CREB regulated transcription coactivator 1 (CRTC1) in Gallus gallus [A0A1D5PY22]

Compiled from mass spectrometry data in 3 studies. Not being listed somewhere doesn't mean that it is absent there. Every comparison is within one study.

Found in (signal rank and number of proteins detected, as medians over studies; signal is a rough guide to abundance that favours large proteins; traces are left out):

• brain; rank 2800 of 6300 (1 study)
• DT40 cells; rank 3300 of 6100 (1 study)

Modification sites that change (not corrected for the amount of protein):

• T149 phosphorylation (A0A1D5PY22): 4 h incubation at 37.8 °C vs diapause, in chicken embryos (blastoderm): 1.3-fold lower (n=3)